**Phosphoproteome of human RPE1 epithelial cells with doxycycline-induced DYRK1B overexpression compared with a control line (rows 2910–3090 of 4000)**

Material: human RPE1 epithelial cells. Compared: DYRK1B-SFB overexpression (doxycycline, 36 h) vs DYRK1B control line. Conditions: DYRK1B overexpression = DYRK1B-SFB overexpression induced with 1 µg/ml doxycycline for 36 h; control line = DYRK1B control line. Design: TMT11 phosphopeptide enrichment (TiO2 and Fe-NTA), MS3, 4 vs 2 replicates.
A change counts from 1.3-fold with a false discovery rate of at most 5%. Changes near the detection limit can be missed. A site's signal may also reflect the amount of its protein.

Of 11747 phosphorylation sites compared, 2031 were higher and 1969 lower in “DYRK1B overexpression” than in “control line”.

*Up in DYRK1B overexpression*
  PLEKHF2 S226 Pleckstrin homology domain-containing family F member 2 [Q9H8W4]  1.5-fold, 4/4 agree
  SRRM2 S387 Serine/arginine repetitive matrix protein 2 [Q9UQ35]  1.5-fold, 4/4 agree
  MDC1 T1589 Mediator of DNA damage checkpoint protein 1 [Q14676]  1.5-fold, 4/4 agree
  RPS6KC1 S282 Ribosomal protein S6 kinase delta-1 [Q96S38]  1.5-fold, 4/4 agree
  GRIP1 S43 Glutamate receptor-interacting protein 1 [Q9Y3R0]  1.5-fold, 4/4 agree
  RUNX1 S212 Runt-related transcription factor 1 [Q01196]  1.5-fold, 4/4 agree
  SORBS2 S278 Sorbin and SH3 domain-containing protein 2 [O94875]  1.5-fold, 4/4 agree
  VCP S702 Transitional endoplasmic reticulum ATPase [P55072]  1.5-fold, 4/4 agree
  AGAP1 S521 Arf-GAP with GTPase, ANK repeat and PH domain-containing protein 1 [Q9UPQ3]  1.5-fold, 4/4 agree
  RSL1D1 T415 Ribosomal L1 domain-containing protein 1 [O76021]  1.5-fold, 4/4 agree
  RPA1 S384 Replication protein A 70 kDa DNA-binding subunit [P27694]  1.5-fold, 4/4 agree
  UBE4A S940 Ubiquitin conjugation factor E4 A [Q14139]  1.5-fold, 4/4 agree
  AKAP9 S1327 A-kinase anchor protein 9 [Q99996]  1.5-fold, 4/4 agree
  FRMD6 S375 FERM domain-containing protein 6 [Q96NE9]  1.5-fold, 4/4 agree
  SMTN S301 Smoothelin [P53814]  1.5-fold, 4/4 agree
  FGD1 S116 FYVE, RhoGEF and PH domain-containing protein 1 [P98174]  1.5-fold, 4/4 agree
  TNS2 S648 Tensin-2 [Q63HR2]  1.5-fold, 4/4 agree
  HNRNPD S190 Heterogeneous nuclear ribonucleoprotein D0 [Q14103]  1.5-fold, 4/4 agree
  GNG12 S7 Guanine nucleotide-binding protein G(I)/G(S)/G(O) subunit gamma-12 [Q9UBI6]  1.5-fold, 4/4 agree
  CREB1 S129 Cyclic AMP-responsive element-binding protein 1 [P16220]  1.5-fold, 4/4 agree
  KCTD3 S711 BTB/POZ domain-containing protein KCTD3 [Q9Y597]  1.5-fold, 4/4 agree
  ANXA1 S37 Annexin A1 [P04083]  1.5-fold, 4/4 agree
  EPS15 S562 Epidermal growth factor receptor substrate 15 [P42566]  1.5-fold, 4/4 agree
  CCDC9B T204 Coiled-coil domain-containing protein 9B [Q6ZUT6]  1.5-fold, 4/4 agree
  TLE4 S222 Transducin-like enhancer protein 4 [Q04727]  1.5-fold, 4/4 agree
  KAZN S387 Kazrin [Q674X7]  1.5-fold, 4/4 agree
  TREX1 S166 Three-prime repair exonuclease 1 [Q9NSU2]  1.5-fold, 4/4 agree
  MINK1 S641 Misshapen-like kinase 1 [Q8N4C8]  1.5-fold, 4/4 agree
  BCL9L S750 B-cell CLL/lymphoma 9-like protein [Q86UU0]  1.5-fold, 4/4 agree
  SPRED1 S238 Sprouty-related, EVH1 domain-containing protein 1 [Q7Z699]  1.5-fold, 4/4 agree
  MAP2 S1324 Microtubule-associated protein 2 [P11137]  1.5-fold, 4/4 agree
  SLC16A2 T80 Monocarboxylate transporter 8 [P36021]  1.5-fold, 4/4 agree
  BAP1 S583 Ubiquitin carboxyl-terminal hydrolase BAP1 [Q92560]  1.5-fold, 4/4 agree
  REPS1 S273 RalBP1-associated Eps domain-containing protein 1 [Q96D71]  1.5-fold, 4/4 agree
  RLIM S230 E3 ubiquitin-protein ligase RLIM [Q9NVW2]  1.5-fold, 4/4 agree
  RFX7 S418 DNA-binding protein RFX7 [Q2KHR2]  1.5-fold, 4/4 agree
  SPTBN1 T2328 Spectrin beta chain, non-erythrocytic 1 [Q01082]  1.5-fold, 4/4 agree
  TRIM3 S7 Tripartite motif-containing protein 3 [O75382]  1.5-fold, 4/4 agree
  FOXO3 S253 Forkhead box protein O3 [O43524]  1.4-fold, 4/4 agree
  FRYL S1978 Protein furry homolog-like [O94915]  1.4-fold, 4/4 agree
  SEC61B S14 Protein transport protein Sec61 subunit beta [P60468]  1.4-fold, 4/4 agree
  CDC42EP1 S101 Cdc42 effector protein 1 [Q00587]  1.4-fold, 4/4 agree
  PRAG1 S712 Inactive tyrosine-protein kinase PRAG1 [Q86YV5]  1.4-fold, 4/4 agree
  AHNAK S5293 Neuroblast differentiation-associated protein AHNAK [Q09666]  1.4-fold, 4/4 agree
  MPDZ S354 Multiple PDZ domain protein [O75970]  1.4-fold, 4/4 agree
  TMCC1 S134 Transmembrane and coiled-coil domains protein 1 [O94876]  1.4-fold, 4/4 agree
  BICC1 S803 Protein bicaudal C homolog 1 [Q9H694]  1.4-fold, 4/4 agree
  PHC3 S842 Polyhomeotic-like protein 3 [Q8NDX5]  1.4-fold, 4/4 agree
  RGL1 S392 Ral guanine nucleotide dissociation stimulator-like 1 [Q9NZL6]  1.4-fold, 4/4 agree
  PPP2R5A S41 Serine/threonine-protein phosphatase 2A 56 kDa regulatory subunit alpha isoform [Q15172]  1.4-fold, 4/4 agree
  SPART S470 Spartin [Q8N0X7]  1.4-fold, 4/4 agree
  POM121C S81 Nuclear envelope pore membrane protein POM 121C [A8CG34]  1.4-fold, 4/4 agree
  C2CD2L S59 Phospholipid transfer protein C2CD2L [O14523]  1.4-fold, 4/4 agree
  MYH10 S1935 Myosin-10 [P35580]  1.4-fold, 4/4 agree
  CD44 S697 CD44 antigen [P16070]  1.4-fold, 4/4 agree
  MYH10 S1938 Myosin-10 [P35580]  1.4-fold, 4/4 agree
  ATP13A1 Y639 Endoplasmic reticulum transmembrane helix translocase [Q9HD20]  1.4-fold, 4/4 agree
  MAP3K1 S21 Mitogen-activated protein kinase kinase kinase 1 [Q13233]  1.4-fold, 4/4 agree
  PTPN21 S492 Tyrosine-protein phosphatase non-receptor type 21 [Q16825]  1.4-fold, 4/4 agree
  ITPKB S43 Inositol-trisphosphate 3-kinase B [P27987]  1.4-fold, 4/4 agree
  MORC2 S615 ATPase MORC2 [Q9Y6X9]  1.4-fold, 4/4 agree
  NADK S64 NAD kinase [O95544]  1.4-fold, 4/4 agree
  R3HDM2 T879 R3H domain-containing protein 2 [Q9Y2K5]  1.4-fold, 4/4 agree
  ACIN1 S365 Apoptotic chromatin condensation inducer in the nucleus [Q9UKV3]  1.4-fold, 4/4 agree
  RALY S135 RNA-binding protein Raly [Q9UKM9]  1.4-fold, 4/4 agree
  MYCBP2 S3932 E3 ubiquitin-protein ligase MYCBP2 [O75592]  1.4-fold, 4/4 agree
  NECTIN3 S465 Nectin-3 [Q9NQS3]  1.4-fold, 4/4 agree
  PPFIA3 S17 Liprin-alpha-3 [O75145]  1.4-fold, 4/4 agree
  ARHGAP39 S407 Rho GTPase-activating protein 39 [Q9C0H5]  1.4-fold, 4/4 agree
  ROBO1 T1240 Roundabout homolog 1 [Q9Y6N7]  1.4-fold, 4/4 agree
  NPHP3 S73 Nephrocystin-3 [Q7Z494]  1.4-fold, 4/4 agree
  AKAP12 S612 A-kinase anchor protein 12 [Q02952]  1.4-fold, 4/4 agree
  CGNL1 S283 Cingulin-like protein 1 [Q0VF96]  1.4-fold, 4/4 agree
  AHNAK S5735 Neuroblast differentiation-associated protein AHNAK [Q09666]  1.4-fold, 4/4 agree
  NOTCH2 S2115 Neurogenic locus notch homolog protein 2 [Q04721]  1.4-fold, 4/4 agree
  MAPK8IP3 S365 C-Jun-amino-terminal kinase-interacting protein 3 [Q9UPT6]  1.4-fold, 4/4 agree
  SELENON S13 Selenoprotein N [Q9NZV5]  1.4-fold, 4/4 agree
  PML S527 Protein PML [P29590]  1.4-fold, 4/4 agree
  PHLDB1 S430 Pleckstrin homology-like domain family B member 1 [Q86UU1]  1.4-fold, 4/4 agree
  NUMB T436 Protein numb homolog [P49757]  1.4-fold, 4/4 agree
  SYTL4 S485 Synaptotagmin-like protein 4 [Q96C24]  1.4-fold, 4/4 agree
  TLE4 S292 Transducin-like enhancer protein 4 [Q04727]  1.4-fold, 4/4 agree
  PALM2AKAP2 S624 PALM2-AKAP2 fusion protein [Q9Y2D5]  1.4-fold, 4/4 agree
  SPAG9 S594 C-Jun-amino-terminal kinase-interacting protein 4 [O60271]  1.4-fold, 4/4 agree
  MSH6 S43 DNA mismatch repair protein Msh6 [P52701]  1.4-fold, 4/4 agree
  SORBS2 S302 Sorbin and SH3 domain-containing protein 2 [O94875]  1.4-fold, 4/4 agree
  LMNB2 S420 Lamin-B2 [Q03252]  1.4-fold, 4/4 agree
  SHTN1 S506 Shootin-1 [A0MZ66]  1.4-fold, 4/4 agree
  ATP2B4 S13 Plasma membrane calcium-transporting ATPase 4 [P23634]  1.4-fold, 4/4 agree
  RAB5C S124 Ras-related protein Rab-5C [P51148]  1.4-fold, 4/4 agree
  PSMD2 S16 26S proteasome non-ATPase regulatory subunit 2 [Q13200]  1.4-fold, 4/4 agree

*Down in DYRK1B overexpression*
  HSPA8 S511 Heat shock cognate 71 kDa protein [P11142]  1.4-fold, 4/4 agree
  RERE T599 Arginine-glutamic acid dipeptide repeats protein [Q9P2R6]  1.4-fold, 4/4 agree
  LARP1 S228 La-related protein 1 [Q6PKG0]  1.4-fold, 4/4 agree
  SMARCC1 S328 SWI/SNF complex subunit SMARCC1 [Q92922]  1.4-fold, 4/4 agree
  BAZ1B S1342 Tyrosine-protein kinase BAZ1B [Q9UIG0]  1.4-fold, 4/4 agree
  OTUD4 S1023 OTU domain-containing protein 4 [Q01804]  1.4-fold, 4/4 agree
  AHNAK T4100 Neuroblast differentiation-associated protein AHNAK [Q09666]  1.4-fold, 4/4 agree
  ZFYVE16 S939 Zinc finger FYVE domain-containing protein 16 [Q7Z3T8]  1.4-fold, 4/4 agree
  TNFAIP1 S280 BTB/POZ domain-containing adapter for CUL3-mediated RhoA degradation protein 2 [Q13829]  1.4-fold, 4/4 agree
  TNS3 S850 Tensin-3 [Q68CZ2]  1.4-fold, 4/4 agree
  NFIA S287 Nuclear factor 1 A-type [Q12857]  1.4-fold, 4/4 agree
  ARFGEF2 S227 Brefeldin A-inhibited guanine nucleotide-exchange protein 2 [Q9Y6D5]  1.4-fold, 4/4 agree
  PLCG1 S1221 1-phosphatidylinositol 4,5-bisphosphate phosphodiesterase gamma-1 [P19174]  1.4-fold, 4/4 agree
  ZNF511 S214 Zinc finger protein 511 [Q8NB15]  1.4-fold, 4/4 agree
  TMEM245 T36 Transmembrane protein 245 [Q9H330]  1.4-fold, 4/4 agree
  PRKAR2B T69 cAMP-dependent protein kinase type II-beta regulatory subunit [P31323]  1.4-fold, 4/4 agree
  ATAD2 S41 ATPase family AAA domain-containing protein 2 [Q6PL18]  1.4-fold, 4/4 agree
  ARHGAP19 S422 Rho GTPase-activating protein 19 [Q14CB8]  1.4-fold, 4/4 agree
  MKI67 T2085 Proliferation marker protein Ki-67 [P46013]  1.4-fold, 4/4 agree
  PKMYT1 T455 Membrane-associated tyrosine- and threonine-specific cdc2-inhibitory kinase [Q99640]  1.4-fold, 4/4 agree
  ABLIM3 T543 Actin-binding LIM protein 3 [O94929]  1.4-fold, 4/4 agree
  GTPBP1 S24 GTP-binding protein 1 [O00178]  1.4-fold, 4/4 agree
  STT3B S498 Dolichyl-diphosphooligosaccharide--protein glycosyltransferase subunit STT3B [Q8TCJ2]  1.4-fold, 4/4 agree
  EHBP1L1 T454 EH domain-binding protein 1-like protein 1 [Q8N3D4]  1.4-fold, 4/4 agree
  UHRF1 S287 E3 ubiquitin-protein ligase UHRF1 [Q96T88]  1.4-fold, 4/4 agree
  DPYSL2 T512 Dihydropyrimidinase-related protein 2 [Q16555]  1.4-fold, 4/4 agree
  RBM25 S583 RNA-binding protein 25 [P49756]  1.4-fold, 4/4 agree
  H2AX S140 Histone H2AX [P16104]  1.4-fold, 4/4 agree
  HP1BP3 S47 Heterochromatin protein 1-binding protein 3 [Q5SSJ5]  1.4-fold, 4/4 agree
  ZMYM3 S464 Zinc finger MYM-type protein 3 [Q14202]  1.4-fold, 4/4 agree
  LEO1 S171 and/or S179 RNA polymerase-associated protein LEO1 [Q8WVC0]  1.4-fold, 4/4 agree
  CHD9 S1468 and/or S1472 Chromodomain-helicase-DNA-binding protein 9 [Q3L8U1]  1.4-fold, 4/4 agree
  BRAP S117 BRCA1-associated protein [Q7Z569]  1.4-fold, 4/4 agree
  KDM3B S289 Lysine-specific demethylase 3B [Q7LBC6]  1.4-fold, 4/4 agree
  SLAIN2 S48 SLAIN motif-containing protein 2 [Q9P270]  1.4-fold, 4/4 agree
  CPSF4 S212 Cleavage and polyadenylation specificity factor subunit 4 [O95639]  1.4-fold, 4/4 agree
  CARHSP1 S30 Calcium-regulated heat-stable protein 1 [Q9Y2V2]  1.4-fold, 4/4 agree
  NCOR2 S2393 Nuclear receptor corepressor 2 [Q9Y618]  1.4-fold, 4/4 agree
  DLG5 S1209 Disks large homolog 5 [Q8TDM6]  1.4-fold, 4/4 agree
  GTF3C2 S893 General transcription factor 3C polypeptide 2 [Q8WUA4]  1.4-fold, 4/4 agree
  PARN S619 Poly(A)-specific ribonuclease PARN [O95453]  1.4-fold, 4/4 agree
  EIF4B S418 Eukaryotic translation initiation factor 4B [P23588]  1.4-fold, 4/4 agree
  ASCC2 S713 Activating signal cointegrator 1 complex subunit 2 [Q9H1I8]  1.4-fold, 4/4 agree
  MKI67 S2344 Proliferation marker protein Ki-67 [P46013]  1.4-fold, 4/4 agree
  YAF2 S174 YY1-associated factor 2 [Q8IY57]  1.4-fold, 4/4 agree
  CTU2 S508 Cytoplasmic tRNA 2-thiolation protein 2 [Q2VPK5]  1.4-fold, 4/4 agree
  ATAD2 S1243 ATPase family AAA domain-containing protein 2 [Q6PL18]  1.4-fold, 4/4 agree
  RTN3 S229 Reticulon-3 [O95197]  1.4-fold, 4/4 agree
  HUWE1 S2918 E3 ubiquitin-protein ligase HUWE1 [Q7Z6Z7]  1.4-fold, 4/4 agree
  CHKB S42 Choline/ethanolamine kinase [Q9Y259]  1.4-fold, 4/4 agree
  R3HDM2 S855 R3H domain-containing protein 2 [Q9Y2K5]  1.4-fold, 4/4 agree
  SMG8 S895 Nonsense-mediated mRNA decay factor SMG8 [Q8ND04]  1.4-fold, 4/4 agree
  LMNB2 T34 Lamin-B2 [Q03252]  1.4-fold, 4/4 agree
  MATR3 S604 Matrin-3 [P43243]  1.4-fold, 4/4 agree
  HNRNPA1 S2 Heterogeneous nuclear ribonucleoprotein A1 [P09651]  1.4-fold, 4/4 agree
  HMGA1 S36 High mobility group protein HMG-I/HMG-Y [P17096]  1.4-fold, 4/4 agree
  SCAF1 S734 Splicing factor, arginine/serine-rich 19 [Q9H7N4]  1.4-fold, 4/4 agree
  ARHGEF5 S983 Rho guanine nucleotide exchange factor 5 [Q12774]  1.4-fold, 4/4 agree
  CHAMP1 S542 Chromosome alignment-maintaining phosphoprotein 1 [Q96JM3]  1.4-fold, 4/4 agree
  FAF1 S582 FAS-associated factor 1 [Q9UNN5]  1.4-fold, 4/4 agree
  RPRD2 S928 Regulation of nuclear pre-mRNA domain-containing protein 2 [Q5VT52]  1.4-fold, 4/4 agree
  FIG4 Y331 Polyphosphoinositide phosphatase [Q92562]  1.4-fold, 4/4 agree
  LIG1 S141 DNA ligase 1 [P18858]  1.4-fold, 4/4 agree
  CCNK S329 Cyclin-K [O75909]  1.4-fold, 4/4 agree
  BPTF S1231 Nucleosome-remodeling factor subunit BPTF [Q12830]  1.4-fold, 4/4 agree
  PPP1R12C S407 Protein phosphatase 1 regulatory subunit 12C [Q9BZL4]  1.4-fold, 4/4 agree
  PEAK1 S837 Inactive tyrosine-protein kinase PEAK1 [Q9H792]  1.4-fold, 4/4 agree
  RASAL2 S663 Ras GTPase-activating protein nGAP [Q9UJF2]  1.4-fold, 4/4 agree
  FANCD2 S592 Fanconi anemia group D2 protein [Q9BXW9]  1.4-fold, 4/4 agree
  CCND3 T283 G1/S-specific cyclin-D3 [P30281]  1.4-fold, 4/4 agree
  VIM S438 Vimentin [P08670]  1.4-fold, 4/4 agree
  DNAJC1 S430 DnaJ homolog subfamily C member 1 [Q96KC8]  1.4-fold, 4/4 agree
  BAIAP2L1 Y274 BAR/IMD domain-containing adapter protein 2-like 1 [Q9UHR4]  1.4-fold, 4/4 agree
  MFAP1 S80 Microfibrillar-associated protein 1 [P55081]  1.4-fold, 4/4 agree
  CIT S582 Citron Rho-interacting kinase [O14578]  1.4-fold, 4/4 agree
  PTBP1 S141 Polypyrimidine tract-binding protein 1 [P26599]  1.4-fold, 4/4 agree
  MTCL2 S1255 Microtubule cross-linking factor 2 [O94964]  1.4-fold, 4/4 agree
  FLI1 S39 Friend leukemia integration 1 transcription factor [Q01543]  1.4-fold, 4/4 agree
  SRRM1 S904 Serine/arginine repetitive matrix protein 1 [Q8IYB3]  1.4-fold, 4/4 agree
  SIPA1L1 S1734 Signal-induced proliferation-associated 1-like protein 1 [O43166]  1.4-fold, 4/4 agree
  ATXN2L S306 Ataxin-2-like protein [Q8WWM7]  1.4-fold, 4/4 agree
  ATXN2L S305 Ataxin-2-like protein [Q8WWM7]  1.4-fold, 4/4 agree
  ATAT1 S315 Alpha-tubulin N-acetyltransferase 1 [Q5SQI0]  1.4-fold, 4/4 agree
  YBX3 S370 Y-box-binding protein 3 [P16989]  1.4-fold, 4/4 agree
  BTBD7 S998 BTB/POZ domain-containing protein 7 [Q9P203]  1.4-fold, 4/4 agree
  RIOK2 S382 Serine/threonine-protein kinase RIO2 [Q9BVS4]  1.4-fold, 4/4 agree
  PHACTR2 S237 Phosphatase and actin regulator 2 [O75167]  1.4-fold, 4/4 agree
  DKC1 S451 H/ACA ribonucleoprotein complex subunit DKC1 [O60832]  1.4-fold, 4/4 agree
  WAPL S221 Wings apart-like protein homolog [Q7Z5K2]  1.4-fold, 4/4 agree
  TCOF1 S1228 Treacle protein [Q13428]  1.4-fold, 4/4 agree